== Glycine max LOC100807407 phosphoenolpyruvate carboxylase [I1KEN4] ==

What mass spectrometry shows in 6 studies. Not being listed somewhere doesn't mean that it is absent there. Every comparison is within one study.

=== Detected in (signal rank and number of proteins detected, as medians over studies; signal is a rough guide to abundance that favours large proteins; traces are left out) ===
• seed  #340 of 3500 (1 study)
• root  #840 of 5500 (1 study)
• miso (microbial community with Glycine max)  #420 of 1200 (1 study)
• alternative protein food  #1000 of 4300 (1 study)
• radicle  #1800 of 3100 (1 study)
• leaf  #3400 of 7200 (1 study)